**C18E9.5 (Conserved domain protein), Caenorhabditis elegans**

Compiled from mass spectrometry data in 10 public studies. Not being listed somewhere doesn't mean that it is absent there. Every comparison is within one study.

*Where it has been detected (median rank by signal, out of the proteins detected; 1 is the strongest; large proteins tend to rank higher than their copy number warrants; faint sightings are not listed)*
intestine | #720 of 2100 (1 study)
whole body | #2400 of 5100 (3 studies, 2300 to 3100)
young adult | #2500 of 4900 (1 study)
whole organism | #2900 of 4900 (2 studies, 2400 to 3300)
whole animal | #3500 of 6000 (1 study)

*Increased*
day 15 vs day 1 of adulthood, wild type [whole adult C. elegans worms]: 1.8-fold (n=4)
200 µg/mL silica nanoparticles vs water mock control [whole 4-day-old adult Caenorhabditis elegans EG1285 unc-47p::GFP GABAergic reporter worms]: 2.1-fold (n=6)

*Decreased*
daf-2(e1370) vs wild type, both at day 15 of adulthood [whole adult C. elegans worms]: 2.4-fold (n=4)

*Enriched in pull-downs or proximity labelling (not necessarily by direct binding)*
TurboID::PRG-1 pull-down vs TurboID::PIE-1 3'UTR control [TurboID proximity-labelling pull-downs from adult Caenorhabditis elegans]: 12-fold (n=3)

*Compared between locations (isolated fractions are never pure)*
gonad vs intestine, single-worm tissue [Caenorhabditis elegans]: quantified only in intestine, 1 worm (n=6)
gonad vs intestine, tissue pooled from five worms [Caenorhabditis elegans]: quantified only in intestine, 5 worms (n=4)
gonad vs intestine [Caenorhabditis elegans]: quantified only in intestine (n=3)